== DNA polymerase (Pola1), Rattus norvegicus ==

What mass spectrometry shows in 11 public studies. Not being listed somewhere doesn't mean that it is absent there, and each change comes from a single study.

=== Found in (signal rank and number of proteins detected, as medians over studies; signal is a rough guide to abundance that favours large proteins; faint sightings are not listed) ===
* heart primordium: #990 of 7200 (1 study)
* primitive heart tube: #1300 of 7100 (1 study)
* INS-1 832/13 cells: #900 of 3200 (1 study)
* INS-1E cells: #1400 of 6300 (2 studies)
* PC12 cells: #1300 of 3900 (1 study)
* RCS cells: #1600 of 3400 (1 study)
* INS-1 cells: #1900 of 5000 (1 study)
* thymus: #1800 of 3800 (1 study)
* astrocytes: #1700 of 3700 (1 study)
* R28 cells: #2200 of 4200 (1 study)
* Sertoli cells: #2300 of 4400 (1 study)

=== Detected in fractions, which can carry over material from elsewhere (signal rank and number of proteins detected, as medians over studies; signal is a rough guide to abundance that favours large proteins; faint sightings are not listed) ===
* INS-1E cells, cytoplasm: #1000 of 6800 (1 study)
* INS-1E cells, membranes: #2100 of 9300 (1 study)

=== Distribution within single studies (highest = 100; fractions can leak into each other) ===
* fractions of INS-1E cells: cytoplasm 100, whole 57, membranes 30, nucleus 19

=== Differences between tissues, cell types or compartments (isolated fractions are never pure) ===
* membrane fraction vs total lysate [Rattus norvegicus INS-1E cells]: 2.3× lower (n=3)
* nucleus vs total lysate [Rattus norvegicus INS-1E cells]: 3.1× lower (n=3)